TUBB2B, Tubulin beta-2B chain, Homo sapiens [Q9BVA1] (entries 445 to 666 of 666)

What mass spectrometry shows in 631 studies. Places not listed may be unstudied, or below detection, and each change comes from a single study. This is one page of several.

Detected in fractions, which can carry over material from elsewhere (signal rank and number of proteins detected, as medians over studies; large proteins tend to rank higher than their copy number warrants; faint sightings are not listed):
• iPSC-derived cortical neurons, insoluble fraction  #240 of 3200 (1 study)
• Huh7 cells, polysomes (Homo sapiens with Zika virus)  #140 of 960 (1 study)
• Huh7 cells, polysomes  #150 of 990 (1 study)
• Huh7 cells, polysomes (Homo sapiens with Dengue virus)  #140 of 880 (1 study)
• Man-13 embryonic stem cells, culture medium  #240 of 2300 (1 study)
• Huh7 cells, polysomes (Homo sapiens with Poliovirus)  #170 of 990 (1 study)
• HEK293T cells, extracellular vesicles  #320 of 2100 (2 studies, 310 to 340)
• SW480 cells, culture medium  #430 of 3700 (2 studies, 220 to 630)
• 1411H cells, culture medium  #230 of 990 (1 study)
• RPMI 8226 cells, cell surface  #400 of 2900 (2 studies, 390 to 420)
• SH-SY5Y cells, extracellular neuromelanin-like granules  #330 of 1900 (1 study)
• Jurkat cells, extracellular vesicles  #440 of 3100 (2 studies, 46 to 840)
• SW480 cells, extracellular vesicles  #330 of 1600 (2 studies, 270 to 400)
• induced pluripotent stem cells, mitochondria-enriched membranes  #480 of 3300 (1 study)
• MHCCLM3 cells, extracellular vesicles  #330 of 1500 (1 study)
• virions (Human betaherpesvirus 5 with Homo sapiens)  #370 of 1800 (1 study)
• neuroblastoma tumoroids, culture medium  #320 of 1200 (1 study)
• MIHA cells, extracellular vesicles  #400 of 1800 (1 study)
• kidney organoids, extracellular matrix  #570 of 3500 (1 study)
• U2OS cells, mitochondrial membranes  #610 of 3600 (1 study)
• angular gyrus, sarkosyl-insoluble fraction  #960 of 7500 (1 study)
• kidney organoids, cellular fraction  #740 of 4100 (1 study)
• glioblastoma cells, culture medium  #580 of 2400 (1 study)
• retina, lysis buffer extract  #800 of 4400 (1 study)
• HEK293 cells, mitochondria  #670 of 2900 (3 studies, 650 to 1100)
• HEK293 cells, polysome fractions 11-20  #660 of 2300 (1 study)
• HEK293 cells, soluble fraction  #910 of 4300 (1 study)
• HIPEC cells, extracellular vesicles  #660 of 2200 (1 study)
• LAPC-4 cells, extracellular vesicles  #1100 of 5600 (1 study)

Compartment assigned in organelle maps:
• cytosol  U2OS cells, HEK293 cells, iNeurons, iPSC-CMs
• microtubule cytoskeleton  HEK293 cells

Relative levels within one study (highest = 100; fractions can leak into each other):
• HCC1187 cells 100, LCC2 cells 12, BT-549 cells 7, HCC1937 cells 6, down to SK-BR-3 cells 4
• MDA-MB-157 cells 100, SUM149PT cells 14, HCC38 cells 8, HCC1143 cells 8, down to BT-20 cells 5
• cortical neurons 100, neural progenitor cells 32, induced pluripotent stem cells 13
• hepatic stellate cells 100, hepatocytes 68, liver sinusoidal endothelial cells 33
• embryoid bodies 100, induced pluripotent stem cells 66, foreskin fibroblasts 21
• induced pluripotent stem cells 100, HT-29 cells 5, RKO cells 3
• EBV B lymphoblastoid cells cell surface 100, RS4;11 cells cell surface 2
• SET-2 cells 100, OCI-AML5 cells 25, SD-1 cells 23, Kasumi-1 cells 22, down to HL-60 cells 10
• G-361 cells 100, SK-MEL-1 cells 77, RPMI-7951 cells 26, A375 cells 11, down to SH-4 cells 1
• MN-60 cells 100, COG-LL-402h cells 92, CCRF-SB cells 62, COG-LL-356h cells 23, down to NALM-16 cells 5
• COR-L24 cells 100, TT cells 37, KYSE-270 cells 4, SU.86.86 cells 2
• 2102Ep cells 100, embryonic stem cells 94, foreskin fibroblasts 41
• subplate 100, cerebellar white matter 85, spinal cord 81, cerebral cortex 75, down to medial ganglionic eminence 28
• HEK293T cells 100, SK-N-AS cells 12, CAL-33 cells 8, Jurkat cells 4
• Huh7 cells 100, SNU-182 cells 94, PLC/PRF/5 cells 89, HLE cells 22, down to SNU-387 cells 1
• SK-MEL-147 cells 100, NCI-H1975 cells 82, BLM cells 73, MCF7 cells 60, down to SK-MEL-2 cells 27
• SW1990 cells 100, PANC-1 cells 60, MIA PaCa-2 cells 45, Panc 10.05 cells 20, down to HPAC cells 9
• Huh7 cells 100, SNU-182 cells 94, PLC/PRF/5 cells 88, HLE cells 21, down to SNU-387 cells 1
• astrocytes membranes 100, GIN28 cells membranes 11, GIN8 cells membranes 6
• fractions of neural stem cells: cytosol 100, whole 87, nucleus 31

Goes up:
• 22Rv1 prostate cancer cells vs benign RWPE-1 cells, both in MEM, in human 22Rv1 prostate cancer cells vs human RWPE-1 benign prostate epithelial cells: quantified only in 22Rv1 (n=3)
• dBET6-resistant vs parental, in human A1847 ovarian cancer cells: 1.8× (n=4)
• doxycycline-induced EWSR1-FLI1 knockdown vs untreated, in human A673 Ewing sarcoma cells with doxycycline-inducible EWSR1-FLI1 shRNA: 1.5× (n=3)
• SARS-CoV-2 infection vs mock, in primary human brain astrocytes cultured from healthy cortical tissue: 1.6× (n=3)
• EBV infection (7 days) vs uninfected, in primary B cells isolated from human peripheral blood and cultured: 4× (n=3)
• EBV infection (14 days) vs uninfected, in primary B cells isolated from human peripheral blood and cultured: 5.8× (n=3)
• EBV infection (28 days) vs uninfected, in primary B cells isolated from human peripheral blood and cultured: 11× (n=3)
• prototypic OROV BeAn infection vs mock, in brain organoids derived from human induced pluripotent stem cells: 1.5× (n=3)
• neurons vs neural progenitor cells, in cortical neurons differentiated from human induced pluripotent stem cells vs neural progenitor cells differentiated from human induced pluripotent stem cells: 2.8× (n=6)
• cortical organoids (IDMA medium) vs undifferentiated iPSCs, in 10-week cortical organoids differentiated from human induced pluripotent stem cells vs human induced pluripotent stem cells (UCLiOO017-A-1 line): 6.6× (n=3)
• cortical organoids (BrainPhys medium) vs undifferentiated iPSCs, in 10-week cortical organoids differentiated from human induced pluripotent stem cells vs human induced pluripotent stem cells (UCLiOO017-A-1 line): 5.2× (n=3)
• embryoid bodies vs iPSCs, in embryoid bodies differentiated from human hi12 iPSCs vs human hi12 induced pluripotent stem cells: 1.5× (n=3)
• doxycycline-induced EWSR1-FLI1 knockdown vs untreated, in human EW-1 Ewing sarcoma cells with doxycycline-inducible EWSR1-FLI1 shRNA: 1.6× (n=3)
• doxycycline-induced EWSR1-ERG knockdown vs untreated, in human EW-3 Ewing sarcoma cells with doxycycline-inducible EWSR1-ERG shRNA: 1.8× (n=3)
• STIL vs FOXJ1-negative epithelium, in laser-microdissected epithelial cells from human fallopian tube lesions and high-grade serous carcinoma: 4.9× (n=8)
• invasive carcinoma vs FOXJ1-negative epithelium, in laser-microdissected epithelial cells from human fallopian tube lesions and high-grade serous carcinoma: 3.4× (n=6)
• 5 µM DDI199 (48 h) vs untreated, in patient-derived GNS166 glioma stem cells: 2.2× (n=3)
• 5 µM FRB44 vs untreated, in patient-derived GNS166 glioma stem cells cultured as adherent neural stem cell cultures: 1.6× (n=4)
• 5 µM FRB56 vs untreated, in patient-derived GNS166 glioma stem cells cultured as adherent neural stem cell cultures: 1.8× (n=4)
• 14 days on 3D PDMS scaffolds vs day 0, in CD34-positive hematopoietic stem cells from mobilized peripheral blood of healthy donors, expanded in vitro: 3.1× (n=4)
• HNF4A DNA-binding domain deletion vs wild type, at day 9, in hepatic progenitor cells (day 9 of differentiation) derived from human embryonic stem cells: 3× (n=4)
• HNF4A SUMO consensus motif mutant (K365R, D367A) vs wild type, at day 9, in hepatic progenitor cells (day 9 of differentiation) derived from human embryonic stem cells: 1.7× (n=4)
• HNF4A DNA-binding domain deletion vs wild type, at day 16, in immature hepatocytes (day 16 of differentiation) derived from human embryonic stem cells: 4× (n=4)
• Zika virus infection vs mock, in empty-vector control cells, in human Huh7.5 hepatoma cells transduced with lentivirus: 2× (n=4)
• dengue virus 2 infection vs mock, in empty-vector control cells, in human Huh7.5 hepatoma cells transduced with lentivirus: 2.1× (n=5)
• serum starvation (0.01% FBS, 1 day) vs complete medium, in proliferative early-passage human IMR90 lung fibroblasts: 6× (n=3)
• Ngn2-induced neurons (18 days) vs hiPSCs, in human hiPSC-derived Ngn2-induced neurons vs human hiPSCs: 7.7× (n=2)
• day 10 vs day 0 of neuronal differentiation, in H9 human embryonic stem cells differentiating into induced neurons by NGN2 induction: 1.5× (n=2)
• day 12 vs day 0 of neuronal differentiation, in H9 human embryonic stem cells differentiating into induced neurons by NGN2 induction: 2.1× (n=2)
• 9 days of differentiation vs undifferentiated iPSCs, in human iPSC-derived NGN2-induced glial-free excitatory neurons (igNeurons) differentiated from iPSCs: 5.1× (n=3)
• day 15 vs day 9 of differentiation, in human iPSC-derived NGN2-induced glial-free excitatory neurons (igNeurons) differentiated from iPSCs: 1.6× (n=3)
• day 40 neurons vs undifferentiated iPSCs, in human iPSC-derived NGN2-induced glial-free excitatory neurons (igNeurons) differentiated from iPSCs: 8.2× (n=3)
• day 7 of neuronal induction vs undifferentiated iPSCs, in human iPSC-derived cells carrying doxycycline-inducible NGN2, cultured feeder-free: 5.7× (n=3)
• day 14 of neuronal induction vs undifferentiated iPSCs, in human iPSC-derived cells carrying doxycycline-inducible NGN2, cultured feeder-free: 6× (n=3)
• day 7 of neuronal differentiation vs undifferentiated iPSCs, in human KOLF2.1J iPSCs differentiated into neurons in culture: 3.3× (n=5)
• day 10 of neuronal differentiation vs undifferentiated iPSCs, in human KOLF2.1J iPSCs differentiated into neurons in culture: 4.8× (n=5)
• day 14 of neuronal differentiation vs undifferentiated iPSCs, in human KOLF2.1J iPSCs differentiated into neurons in culture: 5.5× (n=5)
• day 21 of neuronal differentiation vs undifferentiated iPSCs, in human KOLF2.1J iPSCs differentiated into neurons in culture: 6.2× (n=5)
• day 28 of neuronal differentiation vs undifferentiated iPSCs, in human KOLF2.1J iPSCs differentiated into neurons in culture: 4.6× (n=5)
• day 5 vs day 0 of doxycycline-induced NGN3 differentiation, in human NGN3-inducible iPSC-derived neurons (NGN3m line) differentiated in culture: 2× (n=3)
• day 5 vs day 3 of doxycycline-induced NGN3 differentiation, in human NGN3-inducible iPSC-derived neurons (NGN3m line) differentiated in culture: 3.1× (n=3)
• day 4 of differentiation vs day 0 iPSCs, in human Ff-I01 iPSCs differentiated into hepatocyte-like cells in 2D culture: 2.2× (n=2)
• LIN28A overexpression vs empty vector, in human K562 cells stably transduced with a lentiviral vector: 1.5× (n=3)
• day 34 vs day 22 of differentiation, in kidney organoids differentiated from human induced pluripotent stem cells: 1.7× (n=3)
• HFrEF with right ventricular dysfunction vs non-failing donor hearts, in left ventricular myocardium of human hearts: 2.5× (n=10)
• hepatocellular carcinoma vs intrahepatic cholangiocarcinoma on normal liver, in fresh-frozen tumour tissue from patients with liver or bile duct cancers: 2.2× (n=6)
• day 15 of differentiation vs day 0, wild type, in human LUHMES cells differentiated towards neurons in culture: 4.3× (n=3)
• lung tumor vs normal tumor-adjacent tissue, in lung tissue of non-small cell lung cancer patients: 2× (n=25)
• large cell neuroendocrine carcinoma vs adenocarcinoma, in early-stage non-small cell lung cancer tumours: 8.1× (n=10)
• classical Hodgkin lymphoma cells vs small lymphocytic lymphoma cells, in laser-microdissected cells from FFPE lymph node tissue of a patient with composite lymphoma: quantified only in cHL (n=4, technical repeats)
• FGF2 (24 h) vs control, in human MCF-7 breast cancer cells: 2× (n=3)
• FGF4 (24 h) vs control, in human MCF-7 breast cancer cells: 1.9× (n=3)
• doxycycline-induced EWSR1-FLI1 knockdown vs untreated, in human MHH-ES-1 Ewing sarcoma cells with doxycycline-inducible EWSR1-FLI1 shRNA: 1.8× (n=3)
• PMA (96 h) vs untreated, in human MO3.13 oligodendroglial cell line: 2× (n=3)
• differentiation time point 10 vs time point 1, in human iPSC-derived patterned motor neurons: 3.9× (n=2)
• neural progenitor cells vs pluripotent stem cells, in neural progenitor cells differentiated from human induced pluripotent stem cells vs human induced pluripotent stem cells: 2.5× (n=6)
• day 21 neural stem cells vs day 0 iPSCs, in 3D neural stem cell spheroids derived from human SBAD2 iPSCs by neural induction vs human SBAD2 induced pluripotent stem cells: 1.9× (n=5)
• RMC-7977 (168 h) vs DMSO, in human PANC-1 pancreatic cancer cells: 2.8× (n=3)
• pancreatoblastoma vs normal, in formalin-fixed paraffin-embedded pancreas tissue from people: 1.8× (n=9)
• PC3 prostate cancer cells vs benign RWPE-1 cells, both in MEM, in human PC3 prostate cancer cells vs human RWPE-1 benign prostate epithelial cells: quantified only in PC3 (n=3)
• day 8 vs day 0 of neuronal induction, 2D culture, in human ReNcell neural stem cells differentiated into neurons: 1.9× (n=2)
• day 18 vs day 0 of neuronal induction, 2D culture, in human ReNcell neural stem cells differentiated into neurons: 1.9× (n=2)
• day 8 vs day 0 of neuronal induction, 3D culture, in human ReNcell neural stem cells differentiated into neurons: 1.7× (n=2)
• day 18 vs day 0 of neuronal induction, 3D culture, in human ReNcell neural stem cells differentiated into neurons: 1.8× (n=2)
• HFrEF with right ventricular dysfunction vs non-failing donor hearts, in right ventricular myocardium of human hearts: 2.1× (n=10)
• differentiated vs undifferentiated, wild type, in human SH-SY5Y neuroblastoma cells: 3.7× (n=3)
• 4 days vs 0 min of differentiation, in human pluripotent stem cells differentiating into cerebral organoids: 1.4× (n=4)
• 8 days vs 0 min of differentiation, in human pluripotent stem cells differentiating into cerebral organoids: 1.8× (n=4)
• hypoxia vs normoxia, both at pH 7.4, in human SW1222 colorectal cancer cells: 3.5× (n=3)
• TBXT-inhibiting DARPin D4 vs control DARPin E3_5, both with non-targeting sgRNA, in human UM-Chor1 chordoma cells expressing Cas9: quantified only in TBXT inhibition (n=3)
• MS chronic inactive lesion vs control white matter, in laser-microdissected formalin-fixed post-mortem human brain tissue: 2× (n=3)

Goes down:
• adrenocortical tumour vs normal adrenal tissue, in adrenal gland tissue from children: 1.7× (n=32)
• schizophrenia patient-derived vs healthy control-derived, in cerebral organoids (35-40 days in vitro) differentiated from human induced pluripotent stem cells: 1.7× (n=8)
• primary colorectal cancer tumour vs normal colon tissue, in formalin-fixed paraffin-embedded tissue from colorectal cancer patients: 2.7× (n=16)
• differentiated cells vs stem cells, in differentiated epithelial cells of human colon organoids grown in vitro vs stem cells of human colon organoids grown in vitro: 8.4× (n=3)
• goblet cells vs stem cells, in goblet cells of human colon organoids grown in vitro vs stem cells of human colon organoids grown in vitro: 2.1× (n=3)
• orthochromatic stage vs polychromatophilic stage, in FACS-sorted erythroid cells from in vitro differentiation of human CD34+ hematopoietic stem and progenitor cells: 2× (n=4)
• cPDS vs untreated, in human HEK293T cells: 1.8× (n=5)
• day 12 of hepatogenic differentiation vs day 0 undifferentiated, in human induced pluripotent stem cells undergoing hepatogenic differentiation: 2.4× (n=4)
• day 12 of HC3X differentiation vs day 0 undifferentiated, in human induced pluripotent stem cells undergoing hepatogenic differentiation: 4.4× (n=4)
• day 20 of HC3X differentiation vs day 0 undifferentiated, in human induced pluripotent stem cells undergoing hepatogenic differentiation: 5.9× (n=4)
• narciclasine (24 h) vs DMSO, in human HMC3 microglial cells: 1.9× (n=3)
• Torin2 (24 h) vs DMSO, in human HMC3 microglial cells: 2.9× (n=3)
• Inflachromene (5 days) vs untreated, in proliferative early-passage human IMR90 lung fibroblasts: 2.8× (n=3)
• induced hepatocytes vs iPSCs, both control, in induced hepatocytes differentiated from human iPSCs in culture vs human induced pluripotent stem cells: 3× (n=5)
• day 1 vs day 0 of neuronal differentiation, in H9 human embryonic stem cells differentiating into induced neurons by NGN2 induction: 1.7× (n=2)
• day 2 vs day 0 of neuronal differentiation, in H9 human embryonic stem cells differentiating into induced neurons by NGN2 induction: 2.3× (n=2)
• day 4 vs day 0 of neuronal differentiation, in H9 human embryonic stem cells differentiating into induced neurons by NGN2 induction: 3.5× (n=2)
• day 6 vs day 0 of neuronal differentiation, in H9 human embryonic stem cells differentiating into induced neurons by NGN2 induction: 2.6× (n=2)
• day 60 vs day 5 of maturation, wild type, in human iPSC-derived cardiomyocytes: 32× (n=3)
• day 60 vs day 5 of maturation, cTnC D65A mutant, in human iPSC-derived cardiomyocytes: 30× (n=3)
• day 17 of differentiation vs day 0, in human induced pluripotent stem cells differentiated into keratinocytes in culture: 1.6× (n=5)
• day 11 of differentiation vs day 0 iPSCs, in human Ff-I01 iPSCs differentiated into hepatocyte-like cells in 2D culture: 1.4× (n=3)
• day 13 of differentiation vs day 0 iPSCs, in human Ff-I01 iPSCs differentiated into hepatocyte-like cells in 2D culture: 2.3× (n=3)
• day 17 of differentiation vs day 0 iPSCs, in human Ff-I01 iPSCs differentiated into hepatocyte-like cells in 2D culture: 5.7× (n=2)
• day 21 of differentiation vs day 0 iPSCs, in human Ff-I01 iPSCs differentiated into hepatocyte-like cells in 2D culture: 3.2× (n=3)
• apical-out suspension culture vs Matrigel culture, both in differentiation medium for 6 days, in human jejunal enteroids derived from adult stem cells: 2× (n=4)
• TGF-β1 (72 h) vs untreated, in culture medium of human kidney PDGFRβ+ mesenchymal cells: 1.4× (n=3)
• differentiation day 3 (72 h) vs proliferating myoblasts (day -1), in immortalized human KM155C25 skeletal muscle satellite cells: 1.4× (n=3)
• differentiation day 4 (96 h) vs proliferating myoblasts (day -1), in immortalized human KM155C25 skeletal muscle satellite cells: 1.6× (n=3)
• day 59 duct-like organoids vs day 13 pancreatic progenitors, in pancreatic cells differentiated in vitro from human embryonic stem cell line HUES8: 4.2× (n=3)
• 10 µM TBBPS vs DMSO (4 days), in in vitro differentiated human SGBS adipocytes: 3.6× (n=4)
• 10 µM TCBPA vs DMSO (4 days), in in vitro differentiated human SGBS adipocytes: 2.2× (n=4)
• SW620 vs SW480 cells, in human SW620 colorectal adenocarcinoma cells vs human SW480 colorectal adenocarcinoma cells: 3.1× (n=3)
• reconditioning with whole blood vs decellularized, in tissue-engineered human veins: 2.1× (n=15)

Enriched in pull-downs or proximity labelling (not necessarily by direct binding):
• FLAG-RSK3 pull-down vs empty FLAG vector pull-down, in anti-FLAG pull-downs from human 293GP cells: 5.4× (n=3)
• TCL1A antibody pull-down vs IgG isotype control, in immunoprecipitates from human chronic lymphocytic leukemia cells vs immunoprecipitates from human B-cell lysates: quantified only in CLL TCL1A IP (n=3)
• Sid bait pull-down vs resin without bait, untreated cells, in Sid-bait resin pull-downs from human cultured cells: 3.1× (n=3)
• RPAP3 BioID vs EGFP BioID, with FBS, in streptavidin pull-downs of BioID-labelled proteins from human Flp-In T-REx 293 cells: 2.1× (n=3)
• UXT BioID vs EGFP BioID, with FBS, in streptavidin pull-downs of BioID-labelled proteins from human Flp-In T-REx 293 cells: 2.5× (n=3)
• wild-type iRhom2-3xHA pull-down vs GFP control, in anti-HA immunoprecipitates from human HEK293 cells stably expressing GFP or HA-tagged mouse iRhom2: 2.1× (n=3)
• FLAG-POLR3B wild type pull-down vs empty FLAG vector, both with riluzole, in anti-FLAG pull-downs from human HEK293 cells transfected with FLAG-tagged constructs: 22× (n=3)
• FLAG-POLR3B R103H pull-down vs empty FLAG vector, both with riluzole, in anti-FLAG pull-downs from human HEK293 cells transfected with FLAG-tagged constructs: 13× (n=3)
• FLAG-POLR3B wild type pull-down vs empty FLAG vector, 11 h, in anti-FLAG pull-downs from human HEK293 cells transfected with FLAG-tagged constructs: 14× (n=3)
• FLAG-POLR3B R103H pull-down vs empty FLAG vector, 11 h, in anti-FLAG pull-downs from human HEK293 cells transfected with FLAG-tagged constructs: 9× (n=3)
• EPOP C-terminal mutant pull-down vs GFP alone, in anti-FLAG pull-downs from human HEK293 cells stably expressing FLAG-HA-EPOP vs anti-FLAG pull-downs from human HEK293 cells stably expressing FLAG-HA-GFP: 3.2× (n=4)
• FAME immunoprecipitation vs negative control immunoprecipitation, in immunoprecipitates from human HEK293 cells expressing mouse FAME: 2.9× (n=6)
• SLC12A6 pull-down vs GFP-SH control pull-down, in Strep-Tactin pull-downs from human HEK293 cells with doxycycline-induced tagged protein expression: 4.9× (n=2)
• alkyne probe ABP865 pull-down vs DMSO, in streptavidin pull-downs of probe-labelled HEK293 cell lysate: quantified only in Probe ABP865 (n=3)
• eGFP-FAN1 pull-down vs parental cells without GFP-FAN1, in GFP-Trap pull-downs from nuclear-enriched extracts of human HEK293 Flp-In T-REx cells: 3.2× (n=4)
• wild-type PKA C alpha pull-down vs negative control, in anti-FLAG pull-downs from human HEK293 cells: 2.4× (n=2)
• PKA C alpha W197R pull-down vs negative control, in anti-FLAG pull-downs from human HEK293 cells: 2.6× (n=2)
• anti-CCT3 IP vs mock IgG IP, cytoplasmic fraction, in pull-downs from the cytoplasmic fraction of DSP-crosslinked human HEK293-F cells: 2.6× (n=4)
• TwinStrep-AMPK alpha1 pull-down vs vector control pull-down, in Strep affinity pull-downs from human HEK293T cells: 5.7× (n=3)
• FLAG-SCRIB pull-down vs control pull-down, in anti-FLAG pull-downs from human HEK293T cells: 10× (n=9)
• BirA*-LSD1 pull-down vs BirA*-NLS, in streptavidin pull-downs from human HEK293T cells transiently expressing BirA* fusion proteins: 2.4× (n=3)
• Strep-tagged ubiquitin pull-down vs empty beads, in Strep-Tactin pull-downs from human HEK293T whole cell extract: 4× (n=3)
• EGFP-SEPT6 with RID-CA pull-down vs empty vector control, in anti-EGFP pull-downs from human HEK293T cells: 3.1× (n=3)
• split TurboID tau repeat domain proximity labeling vs mock transfection, in streptavidin pull-downs of biotinylated proteins from human HEK293T cells: 2.5× (n=6)
• NUDT5-FLAG pull-down vs GFP-3xFLAG alone, in anti-FLAG pull-downs from human HEK293T cells: 7.1× (n=2)
• Flag-p62 pull-down vs empty vector pull-down, in anti-Flag pull-downs from human HEK293T cells: quantified only in Flag-p62 (n=3)
• MCP-HSF1-VIRF2 pull-down vs unfused MCP pull-down, in anti-FLAG pull-downs from human HEK293T cells expressing dCas9 and a CXCR4-targeting gRNA: 2.3× (n=4)
• MCP-VIRF2-HSF1 pull-down vs unfused MCP pull-down, in anti-FLAG pull-downs from human HEK293T cells expressing dCas9 and a CXCR4-targeting gRNA: 2.1× (n=4)
• MCP-MLLx3-HSF1 pull-down vs unfused MCP pull-down, in anti-FLAG pull-downs from human HEK293T cells expressing dCas9 and a CXCR4-targeting gRNA: 2.5× (n=4)
• MCP-HSF1-BEL1 pull-down vs unfused MCP pull-down, in anti-FLAG pull-downs from human HEK293T cells expressing dCas9 and a CXCR4-targeting gRNA: 7.1× (n=4); this study has 2 more such comparisons
• ATG7(2) pull-down vs empty vector pull-down, in anti-FLAG pull-downs from human Huh7 cells: 5.6× (n=3)
• ATG7(2) pull-down vs uninduced control pull-down, in anti-FLAG pull-downs from human Huh7 cells: 2.8× (n=3)
• E273T envelope pull-down vs control pull-down, in anti-FLAG pull-downs from human Huh7 cells expressing FLAG-tagged dengue virus envelope protein: 8.5× (n=3)
• MBD3-3xFLAG pull-down vs untagged control pull-down, in anti-FLAG pull-downs from nuclear extract of human induced pluripotent stem cells: 2.1× (n=3)
• anti-GATA4 pull-down from wild-type vs GATA4-knockout cells, in anti-GATA4 pull-downs from nuclear extracts of human iPSC-derived cardiac progenitors: 7.5× (n=3)
• HA-FLAG-CCNF pull-down vs HA-FLAG-TBC1D7 pull-down, in anti-HA pull-downs from human SH-SY5Y cells stably expressing HA-FLAG-tagged proteins: 62× (n=3)
• HA-NPHP4 wild-type pull-down vs HA-GFP alone, in anti-HA pull-downs from human SK-N-BE2 neuroblastoma cells expressing HA-tagged proteins: 5.1× (n=4)
• HA-NPHP4 S862N pull-down vs HA-GFP alone, in anti-HA pull-downs from human SK-N-BE2 neuroblastoma cells expressing HA-tagged proteins: 5.5× (n=4)
• Env BioID vs negative control, in BioID proximity-labelled proteins from human T-REx HEK293 cells: 4.9× (n=4)
• NS4B BioID vs negative control, in BioID proximity-labelled proteins from human T-REx HEK293 cells: 5.1× (n=4)
• GFP-VPS4a pull-down vs GFP control pull-down, in anti-GFP pull-downs from human U2OS cells: 19× (n=3)
• biotin-labelled surface pull-down vs no-biotin control, in surface-biotinylated proteins from human U-87 MG glioblastoma cells: quantified only in U87 biotin (n=3)

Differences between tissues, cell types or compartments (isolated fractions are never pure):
• embryonal carcinoma cells vs foreskin fibroblasts, in Homo sapiens: 2.4× higher (n=3)
• isolated cerebral vessels vs bulk cortical tissue, in cortical brain tissue of healthy adult humans: 3.5× lower (n=4)
• DCX-YFP high vs DCX-YFP negative cells, time point 1, in FACS-sorted cells from human cerebral organoids carrying a DCX-YFP reporter: 2.2× higher (n=3)
• DCX-YFP positive vs negative cells, time point 2, in FACS-sorted cells from human cerebral organoids carrying a DCX-YFP reporter: 3.3× higher (n=3)
• embryonic stem cells vs foreskin fibroblasts, in Homo sapiens: 2.3× higher (n=3)
• fibroblasts vs embryonic stem cells, in Homo sapiens: 6.3× lower (n=3)
• fibroblastic foci vs IPF alveoli, in laser-capture microdissected formalin-fixed lung tissue from humans: 2.4× higher (n=12)
• fibroblasts vs iPSCs, in Homo sapiens: 2.7× lower (n=3)
• nuclear fraction vs cytoplasmic fraction, in Homo sapiens HEK293F cells: 20× lower (n=4)
• HepG2 cells vs PH5CH hepatocytes, in Homo sapiens: 2.4× lower (n=3)
• HT-29 cells vs iPSCs, in Homo sapiens: 19× lower (n=3)
• hiPS cells vs HEK293 cells, both carrying inducible KRAB-dCas9, in Homo sapiens: 5.3× higher (n=3)
• neurites vs somata, wild-type ZNF804A, in Homo sapiens iPSC-derived cortical neurons: 2× higher (n=5)
• MCF-7 vs HEK293 cells, in Homo sapiens: 43× lower (n=3)
• extracellular vesicle fraction vs soluble factor fraction, in serum-free conditioned medium of human MRC5 lung fibroblasts: 2.6× higher (n=5)
• nucleus vs whole cell input, in human neural stem cells: 2.8× lower (n=4)
• nucleus vs cytosol, in human neural stem cells: 3.3× lower (n=4)
• ductal organoids vs exocrine tissue, in Homo sapiens: quantified only in Ductal organoids (n=2)
• islets vs exocrine tissue, non-pregnant, in Homo sapiens: 4.5× higher (n=6)
• RKO cells vs iPSCs, in Homo sapiens: 29× lower (n=3)
• RS4;11 B-ALL cells vs EBV B lymphoblastoid cells, in Homo sapiens cell surface: 51× lower (n=3)
• small membrane-bound remnants vs cell lysate, in human SW480 colorectal cancer cells: 3.4× higher (n=3)
• fibroblast-like synoviocytes vs mesenchymal stromal cells, in Homo sapiens: 1.7× lower (n=5)
• white matter vs cortex in control brain, in laser-microdissected formalin-fixed post-mortem human brain tissue: 1.7× higher (n=3)